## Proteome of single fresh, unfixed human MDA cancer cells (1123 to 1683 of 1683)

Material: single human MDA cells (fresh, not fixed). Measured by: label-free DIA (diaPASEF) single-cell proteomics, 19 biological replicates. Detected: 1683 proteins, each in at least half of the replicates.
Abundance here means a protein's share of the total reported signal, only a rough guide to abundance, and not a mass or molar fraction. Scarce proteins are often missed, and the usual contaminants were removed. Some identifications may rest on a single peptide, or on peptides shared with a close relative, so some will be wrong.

Gene name	Abundance (%)
RAB14	0.019
TOMM40	0.019
C9orf78	0.019
STAT1	0.019
ATP5MK	0.019
AIP	0.019
RCN1	0.019
H1-10	0.019
RPP30	0.019
PPP1R12A	0.019
TSN	0.019
COLGALT1	0.019
OTUB1	0.019
CSNK1A1	0.019
RBPJ	0.019
LARP7	0.019
AAMP	0.019
PLIN3	0.019
NTPCR	0.019
RPN2	0.019
PRPF40A	0.019
SNX2	0.019
USP5	0.019
RSU1	0.019
SAMHD1	0.019
AHCYL1	0.018
NLE1	0.018
LSM12	0.018
TNPO1	0.018
SCRIB	0.018
DKC1	0.018
PABPN1	0.018
EIF3K	0.018
HSPA4L	0.018
NUP205	0.018
OSGEP	0.018
GABARAP	0.018
DIAPH1	0.018
OGFOD1	0.018
TXNDC12	0.018
MRPS23	0.018
LGALS3	0.018
HSD17B4	0.018
PUS1	0.018
NOP2	0.018
RIOX2	0.018
DHFR2	0.018
CHMP1B	0.018
DRAP1	0.018
COPZ1	0.018
RAB18	0.018
LONP1	0.018
FLII	0.018
MRPL12	0.018
IPO9	0.018
PITRM1	0.018
AP1G1	0.018
RPRD1B	0.018
EIF5B	0.018
ZPR1	0.018
ALDH7A1	0.018
UFD1	0.018
DDX18	0.017
MTHFD2	0.017
RAB5A	0.017
LBR	0.017
FDPS	0.017
SFXN1	0.017
CBX1	0.017
UCHL5	0.017
PTGR1	0.017
RAB21	0.017
RBM14	0.017
UNC45A	0.017
UQCRC1	0.017
FH	0.017
SMC2	0.017
SLC3A2	0.017
SUCLG1	0.017
TRUB1	0.017
RAB2A	0.017
COPS6	0.017
OTUD6B	0.017
GRB2	0.017
TXNL1	0.017
CAPZA1	0.017
WDR44	0.017
HNRNPA0	0.017
ARHGEF1	0.017
HYOU1	0.017
NANS	0.017
UFM1	0.017
FAM50A	0.017
PTK2	0.017
PPIL4	0.017
SPAG7	0.017
PPP4C	0.017
WBP11	0.017
LARS2	0.017
C11orf98	0.017
CIAPIN1	0.017
STK24	0.016
PRDX4	0.016
ELOC	0.016
CIRBP	0.016
GLS	0.016
ELP1	0.016
AFG3L2	0.016
BCLAF1	0.016
PQBP1	0.016
TARDBP	0.016
FTSJ3	0.016
PTPN11	0.016
EEF1E1	0.016
UBFD1	0.016
NDUFAF2	0.016
PRPF4	0.016
SNX9	0.016
MYO1B	0.016
PAFAH1B2	0.016
DPM1	0.016
M6PR	0.016
SMTN	0.016
SNX5	0.016
PBDC1	0.016
PIGR	0.016
HSDL2	0.016
CD2AP	0.016
ACOT13	0.016
VAPA	0.016
DNAJC17	0.016
SRPRB	0.016
PLP2	0.016
MSH2	0.016
PIN4	0.016
PYCR1	0.015
SRSF4	0.015
ACIN1	0.015
WARS1	0.015
NIFK	0.015
HP1BP3	0.015
PPWD1	0.015
H2AC4/H2AC25/H2AC6	0.015
RIC8A	0.015
HDHD5	0.015
RBBP7	0.015
LANCL1	0.015
CUTA	0.015
BCAP31	0.015
OXCT1	0.015
PAXX	0.015
GSR	0.015
PIP4K2A	0.015
METAP2	0.015
CHMP4A	0.015
IVD	0.015
COASY	0.015
ECHS1	0.015
RFC5	0.015
SH3BGRL3	0.015
RPS17	0.015
SERPINB7	0.015
COPS4	0.015
UBE2I	0.015
SPR	0.015
U2AF1	0.015
CCAR1	0.015
NDUFB11	0.015
GSTK1	0.015
PTDSS1	0.015
SDR9C7	0.015
CA2	0.015
RTRAF	0.015
SH3GLB2	0.014
SMC3	0.014
GCDH	0.014
ESYT1	0.014
PFN2	0.014
CDC5L	0.014
DARS2	0.014
LSM2	0.014
PSMG1	0.014
CYC1	0.014
SKP1	0.014
MOB1B/MOB1A	0.014
ABI1	0.014
DDX20	0.014
UTP25	0.014
NSF	0.014
PRPF31	0.014
MTA1	0.014
EXOSC9	0.014
PSMB3	0.014
DBNL	0.014
CDC123	0.014
RANBP2	0.014
CREB1	0.014
GABARAPL2	0.014
MARCKS	0.014
PTBP3	0.014
PICALM	0.014
TIMM50	0.014
MRPS28	0.014
PITHD1	0.014
SNRNP40	0.014
PRKCSH	0.014
CSNK2A2	0.014
CDC42	0.014
SUMO1	0.014
CUL2	0.014
DNAJA3	0.014
TOMM20	0.014
SRPK1	0.014
HPF1	0.013
RHOA	0.013
CALD1	0.013
NUBP2	0.013
UBAP2L	0.013
ROCK2	0.013
EXOSC10	0.013
TRMT61A	0.013
HMGN5	0.013
SSR4	0.013
CCDC86	0.013
NUP93	0.013
PGM2	0.013
PPP1R7	0.013
NCAPD2	0.013
KPNA6	0.013
FAM120A	0.013
JPT1	0.013
OSBP	0.013
NELFB	0.013
ADISSP	0.013
DDX47	0.013
TOP2B	0.013
ACACA	0.013
DNAJB11	0.013
SNRPF	0.013
ECHDC1	0.013
DFFA	0.013
PSMF1	0.013
ARPP19	0.013
OPLAH	0.013
COPS3	0.013
CLPP	0.013
NXF1	0.013
UQCRB	0.013
CAP2	0.013
MSH6	0.013
RPRD1A	0.013
UQCRC2	0.013
TIMM8B	0.013
SF3A2	0.013
MRPS31	0.013
NPLOC4	0.013
LRRFIP1	0.013
CUL4A	0.013
DRG1	0.013
CPSF1	0.013
NSDHL	0.012
LARP4B	0.012
PHAX	0.012
SUPT6H	0.012
BAG3	0.012
MYBBP1A	0.012
COPG1	0.012
PDCD4	0.012
LRRC40	0.012
CHRAC1	0.012
SEC61A1	0.012
EIF2AK2	0.012
TJP1	0.012
FKBP11	0.012
EIF3M	0.012
RO60	0.012
MGST1	0.012
EFL1	0.012
TOMM70	0.012
FIS1	0.012
RPA3	0.012
NUDT19	0.012
CUSTOS	0.012
HMOX1	0.012
GORASP2	0.012
HMGA2	0.012
ABCF1	0.012
NCCRP1	0.012
PRPSAP1	0.012
TBC1D15	0.012
ACSL1	0.011
RPL37A	0.011
WDR48	0.011
DDT	0.011
PDHB	0.011
KLC1	0.011
AMPD2	0.011
HEATR1	0.011
AK4	0.011
TCAF1	0.011
MAPK3	0.011
USP8	0.011
SMC4	0.011
NCKAP1	0.011
UCK2	0.011
USP39	0.011
LSM14A	0.011
LRBA	0.011
KDM3B	0.011
COPG2	0.011
RRP9	0.011
DCTN1	0.011
KRR1	0.011
CYRIB	0.011
ATP1B3	0.011
PURA	0.011
SYAP1	0.011
PRPS2	0.011
OGDH	0.011
PEA15	0.011
AIMP2	0.011
FHL2	0.011
HUWE1	0.011
SRRM1	0.011
HSPA14	0.011
QDPR	0.011
CLPB	0.011
UBE2S	0.011
CKAP5	0.011
GTF3C5	0.011
VAPB	0.011
NUP62	0.011
SEC24C	0.011
GPS1	0.01
DNAJB6	0.01
NDUFB10	0.01
MGST3	0.01
BYSL	0.01
EXOSC8	0.01
PNKP	0.01
SEC23IP	0.01
POLR1A	0.01
TBL3	0.01
SNAPIN	0.01
RAB6A	0.01
ADSL	0.01
EXOSC1	0.01
WIPF2	0.01
CD44	0.01
HAGH	0.01
FRG1	0.01
KDM1A	0.01
COPS5	0.01
XPO5	0.01
SDHA	0.01
TRIM25	0.01
MACF1	0.0099
UQCR10	0.0099
ABCF3	0.0099
TMEM43	0.0099
LAMTOR5	0.0098
FAM98A	0.0098
TRMT112	0.0098
UBA2	0.0098
PPP1R18	0.0097
HDLBP	0.0097
ENAH	0.0097
SCAMP3	0.0096
CPOX	0.0096
PFDN4	0.0095
KIF2A	0.0095
XRCC1	0.0094
FLYWCH2	0.0094
SH3BP5L	0.0094
SAFB	0.0094
USP10	0.0094
SMARCA4	0.0093
GFM1	0.0093
BPIFA1	0.0093
PIP4K2B	0.0093
LUC7L3	0.0092
GTPBP1	0.0092
OGT	0.0092
CNPY2	0.0091
PGLS	0.0091
LSM1	0.0091
USP9X	0.0091
DCTPP1	0.0091
PDCD6	0.0091
GCFC2	0.0091
TPP2	0.009
NOP16	0.009
PRRC2C	0.009
DDX39A	0.0089
MCCC2	0.0088
CHMP5	0.0088
RPL7L1	0.0088
NAGK	0.0088
LIN7C	0.0087
ERO1A	0.0087
MTPN	0.0087
GATAD2B	0.0087
TRMT1	0.0087
ATF1	0.0087
CLPX	0.0087
GNG12	0.0087
HGS	0.0086
AGO2	0.0086
CUL3	0.0086
FAM83H	0.0086
RTCA	0.0086
PSAT1	0.0084
RBM17	0.0084
RFC2	0.0084
RGS10	0.0084
UBR4	0.0083
UHRF1	0.0083
SAE1	0.0082
ADK	0.0082
ARHGEF2	0.0081
MRI1	0.0081
MYCBP	0.0081
CCNK	0.0081
CPSF7	0.008
TRMT5	0.0079
PPP1R8	0.0079
HMGN2	0.0079
SAP30BP	0.0079
METTL1	0.0079
CWC27	0.0078
STEEP1	0.0078
SPTBN4	0.0078
FAM98B	0.0078
NAF1	0.0078
ATP5PF	0.0077
MTCH2	0.0077
YARS2	0.0077
COPS7A	0.0077
TDP1	0.0076
DPY30	0.0076
ECH1	0.0076
ACSL4	0.0076
AIFM1	0.0076
GALE	0.0076
SMARCC1	0.0076
GDI1	0.0076
CHAMP1	0.0075
CCNB1	0.0075
RRP12	0.0075
PRIM2	0.0075
JUN	0.0075
SEC31A	0.0074
ACYP1	0.0074
UBE2T	0.0073
ASPH	0.0073
LIG1	0.0073
DHX30	0.0072
PPA2	0.0072
MMUT	0.0071
ACSL3	0.0071
DIMT1	0.007
SMAD2	0.007
GNAI3	0.007
NDUFS3	0.0069
SMU1	0.0069
EEA1	0.0069
MAP1S	0.0069
SCLY	0.0069
MDC1	0.0069
GATAD2A	0.0069
JMJD6	0.0069
NELFA	0.0068
MYO1C	0.0068
CMAS	0.0068
NUP54	0.0068
HELLS	0.0068
DRG2	0.0068
NDUFS1	0.0068
RNF2	0.0067
ZC3H14	0.0067
IARS2	0.0066
PDLIM7	0.0066
YAP1	0.0066
SCP2	0.0066
PAF1	0.0066
CDK7	0.0066
ZC3H15	0.0066
GIGYF2	0.0066
BAZ1B	0.0065
PRKAR2A	0.0065
NOC2L	0.0064
VBP1	0.0064
TACO1	0.0063
WDR36	0.0062
PAK1	0.0062
EHD3	0.0062
ADH5	0.0062
SEPTIN10	0.006
SKIC8	0.006
ILK	0.006
NUP214	0.006
GSPT2	0.006
SUPV3L1	0.0059
NAPRT	0.0059
TYMS	0.0059
TXLNA	0.0058
CORO1A	0.0057
POLR2H	0.0057
NDUFV2	0.0056
RPAP3	0.0056
HIGD1A	0.0056
NFATC2IP	0.0056
GMPR2	0.0055
CSTF3	0.0055
ARRB2	0.0054
POLR1B	0.0054
PPP1R14B	0.0053
ACO1	0.0053
PPP2R1B	0.0052
NEK7/NEK6	0.0052
NUMA1	0.0051
GTF3C4	0.0051
RIDA	0.0051
TSG101	0.0051
GSN	0.0051
BID	0.0049
RB1	0.0049
BCAS2	0.0048
NMD3	0.0048
ARHGAP29	0.0046
DNTTIP2	0.0046
HBS1L	0.0045
OCIAD2	0.0045
FAHD2A	0.0045
MRE11	0.0045
BAX	0.0044
ECI1	0.0043
TIMM23	0.0043
DHX38	0.0043
SEPTIN8	0.0042
SLC16A1	0.0041
TBL1XR1	0.0041
ABHD14B	0.0038
PDS5A	0.0038
TRIP12	0.0038
SRP72	0.0037
BUD31	0.0037
RFC3	0.0035
ACBD3	0.0035
ASMTL	0.0034
PYM1	0.0034
LAGE3	0.0034
ASPSCR1	0.0033
DHX29	0.0033
GYG1	0.0028
SLTM	0.0026
AP2A2	0.0025
SETD1A	0.0025
PDCD2L	0.0025
LDHAL6B	0.0023
WASHC4	0.0021